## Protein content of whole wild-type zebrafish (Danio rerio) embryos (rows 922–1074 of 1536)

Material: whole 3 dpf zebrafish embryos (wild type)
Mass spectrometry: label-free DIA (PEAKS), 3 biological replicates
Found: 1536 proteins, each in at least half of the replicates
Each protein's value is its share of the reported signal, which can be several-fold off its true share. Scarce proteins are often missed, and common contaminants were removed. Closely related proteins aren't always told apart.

| Rank | Gene | Accession | Protein | Abundance (%) | Seen in |
| --- | --- | --- | --- | --- | --- |
| 922 | si:ch211-140m22.7 | A0A8M3B5K9 | ATP synthase peripheral stalk subunit F6, mitochondrial | 0.015 | 3/3 |
| 923 | arf2b | Q7ZUZ7 | ADP-ribosylation factor | 0.015 | 3/3 |
| 924 | glud1a | Q6NZ29 | Glutamate dehydrogenase 1, mitochondrial | 0.015 | 3/3 |
| 925 | zgc:165653 | A0AB32TZT2 | Uncharacterized protein isoform X1 | 0.015 | 2/3 |
| 926 | rps27.1 | Q4VBV2 | 40S ribosomal protein S27 | 0.015 | 3/3 |
| 927 | ddi2 | A0A8M2BDE5 | Protein DDI1 homolog 2 isoform X3 | 0.015 | 3/3 |
| 928 | hnrnph1l | F1QFJ8 | Heterogeneous nuclear ribonucleoprotein H1,-like | 0.015 | 3/3 |
| 929 | arr3a | Q6DH07 | Arrestin-C | 0.015 | 3/3 |
| 930 | kars1 | A0A0R4IC11 | Lysine--tRNA ligase | 0.015 | 3/3 |
| 931 | tnnc2.1 | A0A8M9Q7U4 | Troponin C, skeletal muscle | 0.015 | 3/3 |
| 932 | LOC110440168 | A0A8M9PY85 | RNA-binding protein EWS isoform X5 | 0.015 | 3/3 |
| 933 | lcp1 | A0A140LGK1 | Plastin-2 | 0.015 | 3/3 |
| 934 | psma3 | Q4V918 | Proteasome subunit alpha type | 0.015 | 2/3 |
| 935 | smarcc1a | A0A8M2B4M4 | SWI/SNF complex subunit SMARCC1 isoform X2 | 0.015 | 3/3 |
| 936 | prdx4 | A3KP44 | thioredoxin-dependent peroxiredoxin | 0.015 | 3/3 |
| 937 | ipo7 | Q6NYN3 | Importin-7 | 0.015 | 3/3 |
| 938 | apom | A0A8M1NXE0 | Apolipoprotein M | 0.015 | 3/3 |
| 939 | stmn1a | Q1RLQ1 | Stathmin | 0.015 | 3/3 |
| 940 | psmb2 | Q6DHI9 | Proteasome subunit beta | 0.015 | 3/3 |
| 941 | cdc37 | Q7ZV56 | Hsp90 co-chaperone Cdc37 | 0.015 | 3/3 |
| 942 | sh3bgrl | Q7T2A8 | SH3 domain-binding glutamic acid-rich-like protein | 0.015 | 3/3 |
| 943 | c1qbp | F1R3F7 | Complement component 1 Q subcomponent-binding protein, mitochondrial | 0.015 | 3/3 |
| 944 | pcyt1ab | Q503Y3 | choline-phosphate cytidylyltransferase | 0.015 | 3/3 |
| 945 | me2 | A5PN55 | Malic enzyme | 0.015 | 3/3 |
| 946 | pfdn2 | Q1JPY6 | Prefoldin subunit 2 | 0.015 | 3/3 |
| 947 | wu:fb16f03 | A0A8M6Z1Q3 | Eukaryotic translation initiation factor 4 gamma 1 | 0.015 | 3/3 |
| 948 | sh3bgr | A0A8M3AH20 | SH3 domain-binding glutamic acid-rich protein isoform X2 | 0.015 | 3/3 |
| 949 | rufy3 | A0A8M3B2N7 | Protein RUFY3 isoform X3 | 0.015 | 3/3 |
| 950 | psmb5 | Q6IQD0 | Proteasome subunit beta | 0.014 | 3/3 |
| 951 | puf60b | A0A2R8RVR3 | Poly(U)-binding-splicing factor PUF60-B | 0.014 | 2/3 |
| 952 | usp14 | Q803B3 | Ubiquitin carboxyl-terminal hydrolase | 0.014 | 3/3 |
| 953 | mtdha | A0A2R8QJH1 | Metadherin a | 0.014 | 3/3 |
| 954 | gdi1 | A2AR68 | Rab GDP dissociation inhibitor | 0.014 | 3/3 |
| 955 | ube2kb | Q5PR60 | Ubiquitin-conjugating enzyme E2 K | 0.014 | 3/3 |
| 956 | neff1 | Q7SZP4 | Uncharacterized protein LOC321113 | 0.014 | 3/3 |
| 957 | ube2ka | Q5BLA9 | Ubiquitin-conjugating enzyme E2 K | 0.014 | 3/3 |
| 958 | tia1l | Q7ZVM6 | Cytotoxic granule-associated RNA-binding protein 1,-like | 0.014 | 3/3 |
| 959 | c5 | E7FCV2 | Complement C5 | 0.014 | 3/3 |
| 960 | zmp:0000000760 | E7EXE7 | Collagen alpha-1(IX) chain | 0.014 | 3/3 |
| 961 | srrt | A0AB32TWE4 | Serrate RNA effector molecule homolog isoform X1 | 0.014 | 3/3 |
| 962 | rars1 | Q7ZVF4 | Arginine--tRNA ligase, cytoplasmic | 0.014 | 3/3 |
| 963 | muc5.1 | X1WBL9 | Mucin 5.1, oligomeric mucus/gel-forming | 0.014 | 3/3 |
| 964 | poldip3 | A0AB32TLZ9 | Polymerase delta-interacting protein 3 isoform X3 | 0.014 | 2/3 |
| 965 | myh11a | A0A8M9QAD3 | Myosin-11a isoform X2 | 0.014 | 3/3 |
| 966 | fah | Q803S0 | Fumarylacetoacetase | 0.014 | 3/3 |
| 967 | ckmt2a | A0A0R4IFJ7 | Creatine kinase S-type, mitochondrial | 0.014 | 3/3 |
| 968 | acads | Q6AXI7 | Short-chain specific acyl-CoA dehydrogenase, mitochondrial | 0.014 | 3/3 |
| 969 | txnl1 | A0A8M9PTR2 | Thioredoxin-like protein 1 isoform X1 | 0.014 | 3/3 |
| 970 | stau2 | A0A8M3AVY7 | Double-stranded RNA-binding protein Staufen homolog 2 | 0.014 | 3/3 |
| 971 | ehd3 | A0AB32TCE9 | EH domain-containing protein 3 isoform X1 | 0.014 | 2/3 |
| 972 | myef2 | Q32PS6 | Myelin expression factor 2 | 0.014 | 3/3 |
| 973 | kif5ba | A0A8M2BJ79 | Kinesin-like protein | 0.014 | 2/3 |
| 974 | psmd2 | Q6PHK7 | 26S proteasome non-ATPase regulatory subunit 2 | 0.014 | 3/3 |
| 975 | tagln2 | Q6TGT5 | Transgelin | 0.014 | 3/3 |
| 976 | eif4ba | A0A0R4IMF6 | Eukaryotic translation initiation factor 4B | 0.014 | 2/3 |
| 977 | LOC137496115 | A0AB32TYZ0 | FACT complex subunit | 0.014 | 3/3 |
| 978 | gstm.1 | Q6PFJ6 | glutathione transferase | 0.014 | 3/3 |
| 979 | srp68 | A7YYE9 | Signal recognition particle subunit SRP68 | 0.014 | 3/3 |
| 980 | uba2 | B2GQ09 | SUMO-activating enzyme subunit 2 | 0.014 | 3/3 |
| 981 | echs1 | Q7ZZ04 | Enoyl-CoA hydratase, mitochondrial | 0.014 | 3/3 |
| 982 | col28a2b | A0A8M9Q6B7 | Collagen alpha-1(XXVIII) chain | 0.014 | 3/3 |
| 983 | si:ch211-212c13.10 | A0A8M3AHH2 | Alpha-2-macroglobulin isoform X2 | 0.014 | 3/3 |
| 984 | u2af2b | A0A8M3AK05 | Splicing factor U2AF subunit | 0.014 | 3/3 |
| 985 | hnrnpl2 | A8KC22 | Heterogeneous nuclear ribonucleoprotein L2 | 0.014 | 3/3 |
| 986 | si:dkey-276j7.1 | E7FD23 | Si:dkey-276j7.1 | 0.014 | 3/3 |
| 987 | si:dkey-65b12.6 | A0A8M6YYG1 | IgGFc-binding protein isoform X1 | 0.014 | 3/3 |
| 988 | eif3ba | X1WET9 | Eukaryotic translation initiation factor 3 subunit B | 0.014 | 3/3 |
| 989 | gstt1a | E7EZ94 | glutathione transferase | 0.013 | 3/3 |
| 990 | mapk1 | Q7ZW72 | Mitogen-activated protein kinase | 0.013 | 3/3 |
| 991 | hnrnpd | A4QP67 | Heterogeneous nuclear ribonucleoprotein D0 | 0.013 | 3/3 |
| 992 | myh10 | A0A8M3BA62 | Myosin-10 isoform X1 | 0.013 | 3/3 |
| 993 | chd4a | Q1LYP4 | DNA helicase | 0.013 | 3/3 |
| 994 | psmd12 | Q8AW07 | 26S proteasome non-ATPase regulatory subunit 12 | 0.013 | 3/3 |
| 995 | mmut | A5D6S3 | Methylmalonyl-CoA mutase, mitochondrial | 0.013 | 3/3 |
| 996 | snx1a | B3DKJ3 | Sorting nexin-1 | 0.013 | 3/3 |
| 997 | wu:fi12h07 | F1R9W6 | Uncharacterized protein LOC550326 precursor | 0.013 | 3/3 |
| 998 | gstr | Q1L907 | Glutathione S-transferase rho | 0.013 | 3/3 |
| 999 | rpl32 | Q24JV1 | 60S ribosomal protein L32 | 0.013 | 3/3 |
| 1000 | seta | Q7ZUY0 | SET nuclear proto-oncogene a | 0.013 | 3/3 |
| 1001 | ddx42 | A0AB32TAQ6 | ATP-dependent RNA helicase DDX42 | 0.013 | 3/3 |
| 1002 | atp6v1b2 | Q8QHA6 | Vacuolar proton pump subunit B | 0.013 | 3/3 |
| 1003 | actl6a | Q8JGS6 | Actin-like protein 6A | 0.013 | 3/3 |
| 1004 | pfdn6 | Q7SX94 | Prefoldin subunit 6 | 0.013 | 3/3 |
| 1005 | crp3 | A8KBB1 | Pentraxin family member | 0.013 | 3/3 |
| 1006 | uqcrq | F1QEJ5 | Cytochrome b-c1 complex subunit 8 | 0.013 | 3/3 |
| 1007 | nup93 | Q1LV08 | Nuclear pore complex protein Nup93 | 0.013 | 3/3 |
| 1008 | eif1b | Q7ZW93 | Eukaryotic Translation initiation factor 1B | 0.013 | 3/3 |
| 1009 | nup153 | A0A8N7TFJ5 | Nuclear pore complex protein Nup153 | 0.013 | 3/3 |
| 1010 | papolg | A0A8M2B2U5 | polynucleotide adenylyltransferase | 0.013 | 3/3 |
| 1011 | iars2 | F1QUQ0 | isoleucine--tRNA ligase | 0.013 | 3/3 |
| 1012 | calb2b | Q6PC56 | Calbindin 2, (Calretinin) | 0.013 | 3/3 |
| 1013 | pcbd1 | Q6PBI6 | Pterin-4-alpha-carbinolamine dehydratase | 0.013 | 3/3 |
| 1014 | lta4h | Q6NUX4 | Leukotriene A(4) hydrolase | 0.013 | 3/3 |
| 1015 | syncripl | A0A8M3ARN6 | Synaptotagmin binding, cytoplasmic RNA interacting protein, like isoform X2 | 0.013 | 3/3 |
| 1016 | krt99 | Q567W2 | Zgc:110712 | 0.013 | 3/3 |
| 1017 | obscnb | A0A8M9PGJ4 | non-specific serine/threonine protein kinase | 0.013 | 3/3 |
| 1018 | cryaa | Q8UUZ6 | Alpha-crystallin A chain | 0.013 | 3/3 |
| 1019 | septin9a | A0AB32TAV1 | Septin 9a isoform X2 | 0.013 | 3/3 |
| 1020 | rab2a | Q803J3 | RAB2A, member RAS oncogene family | 0.013 | 3/3 |
| 1021 | gnai1 | Q7T3D3 | Guanine nucleotide-binding protein G(i) subunit alpha-1 | 0.013 | 3/3 |
| 1022 | hnrnpl | A0A8M9PX80 | Heterogeneous nuclear ribonucleoprotein L isoform X1 | 0.013 | 3/3 |
| 1023 | vamp3 | Q6IQK3 | Vesicle-associated membrane protein 3 | 0.013 | 3/3 |
| 1024 | cavin2b | Q66HY0 | Zgc:92231 | 0.013 | 2/3 |
| 1025 | hk1 | Q7ZUM3 | hexokinase | 0.013 | 3/3 |
| 1026 | eif4bb | A0A8M9QA66 | Eukaryotic translation initiation factor 4B | 0.013 | 2/3 |
| 1027 | pak2a | A0AB32U004 | non-specific serine/threonine protein kinase | 0.013 | 3/3 |
| 1028 | ndufv3 | A0A8M3AW01 | NADH dehydrogenase [ubiquinone] flavoprotein 3, mitochondrial isoform X2 | 0.013 | 3/3 |
| 1029 | ube2e3 | B0S6A7 | E2 ubiquitin-conjugating enzyme | 0.013 | 2/3 |
| 1030 | snap23.1 | Q7ZVE4 | Synaptosomal-associated protein | 0.013 | 3/3 |
| 1031 | prdx1 | A2AWE1 | thioredoxin-dependent peroxiredoxin | 0.013 | 3/3 |
| 1032 | txndc17 | B2GQZ0 | Thioredoxin domain-containing protein 17 | 0.013 | 3/3 |
| 1033 | arf3b | Q78AP9 | ADP-ribosylation factor | 0.013 | 3/3 |
| 1034 | ugdh | A8WGP7 | UDP-glucose 6-dehydrogenase | 0.013 | 3/3 |
| 1035 | kif5bb | A0A0R4IRM1 | Kinesin-like protein | 0.013 | 2/3 |
| 1036 | stxbp1a | A0A0R4IQM9 | Syntaxin-binding protein 1 | 0.013 | 3/3 |
| 1037 | zgc:86794 | Q568E7 | Uncharacterized protein LOC550490 | 0.013 | 3/3 |
| 1038 | idh1 | Q802Y2 | Isocitrate dehydrogenase | 0.013 | 3/3 |
| 1039 | arpc2 | Q6P2T5 | Arp2/3 complex 34 kDa subunit | 0.013 | 2/3 |
| 1040 | ehd1b | Q66HW2 | EH domain-containing protein 1b | 0.012 | 2/3 |
| 1041 | hat1 | Q66HU5 | Histone acetyltransferase type B catalytic subunit | 0.012 | 3/3 |
| 1042 | rpl21 | Q6IQQ0 | Large ribosomal subunit protein eL21 | 0.012 | 3/3 |
| 1043 | eif5b | A0A8M3AKJ3 | Eukaryotic translation initiation factor 5B | 0.012 | 3/3 |
| 1044 | npm1a | E7FCU0 | Nucleophosmin | 0.012 | 3/3 |
| 1045 | apoa4a | A0A8M1N5N8 | Apolipoprotein A-IV | 0.012 | 3/3 |
| 1046 | cavin1b | A6NA21 | Caveolae-associated protein 1b | 0.012 | 3/3 |
| 1047 | prkacba | Q7T374 | cAMP-dependent protein kinase | 0.012 | 3/3 |
| 1048 | tbcb | Q803K6 | Tbcb protein | 0.012 | 3/3 |
| 1049 | ugt1a6 | F1QRI1 | UDP-glucuronosyltransferase | 0.012 | 3/3 |
| 1050 | itih2 | Q5RH29 | Inter-alpha-trypsin inhibitor heavy chain 2 | 0.012 | 3/3 |
| 1051 | efhd2 | Q1LVD7 | EF-hand domain family, member D2 | 0.012 | 3/3 |
| 1052 | tnnt2d | Q4QRC7 | Troponin T2d, cardiac | 0.012 | 3/3 |
| 1053 | tpra | A0A8M3AQ68 | Nucleoprotein TPR | 0.012 | 3/3 |
| 1054 | tsn | Q4V9N1 | Translin | 0.012 | 2/3 |
| 1055 | slc25a3b | Q7ZV45 | Solute carrier family 25 member 3 | 0.012 | 3/3 |
| 1056 | anxa13 | Q6PHG3 | Annexin | 0.012 | 3/3 |
| 1057 | naa50 | X1WEV8 | N-alpha-acetyltransferase 50 | 0.012 | 3/3 |
| 1058 | tnn | F1QSR3 | Tenascin N | 0.012 | 3/3 |
| 1059 | necab2 | A3KQL1 | N-terminal EF-hand calcium-binding protein 2 | 0.012 | 3/3 |
| 1060 | gstm.3 | B8JIS5 | glutathione transferase | 0.012 | 2/3 |
| 1061 | ftcd | A0A8M1PIL2 | Formimidoyltransferase-cyclodeaminase | 0.012 | 3/3 |
| 1062 | zgc:100918 | Q641M4 | Ras-related protein rab7-like | 0.012 | 3/3 |
| 1063 | ivd | Q7ZTH9 | Isovaleryl-CoA dehydrogenase, mitochondrial | 0.012 | 3/3 |
| 1064 | map4l | A0A8M2BIJ0 | Microtubule-associated protein | 0.012 | 3/3 |
| 1065 | acsf2 | F1R1C0 | Medium-chain acyl-CoA ligase ACSF2, mitochondrial | 0.012 | 3/3 |
| 1066 | atox1 | E7FEZ9 | Copper transport protein ATOX1 | 0.012 | 3/3 |
| 1067 | pck2 | Q6P3H6 | phosphoenolpyruvate carboxykinase (GTP) | 0.012 | 3/3 |
| 1068 | tgm2a | Q66L63 | Protein-glutamine gamma-glutamyltransferase 2 | 0.012 | 3/3 |
| 1069 | capn3a | A0A8M6YTT3 | Calpain-3 | 0.012 | 3/3 |
| 1070 | capn12 | F1QL66 | Calpain-12 | 0.012 | 3/3 |
| 1071 | srsf11 | Q803U8 | Serine/arginine-rich splicing factor 11 | 0.012 | 3/3 |
| 1072 | lama2 | G8IHU0 | Laminin alpha 2 chain short splice variant | 0.012 | 3/3 |
| 1073 | ppp2r5eb | A0A8M6Z943 | Serine/threonine protein phosphatase 2A regulatory subunit | 0.012 | 3/3 |
| 1074 | plg | F1Q890 | Plasminogen | 0.012 | 3/3 |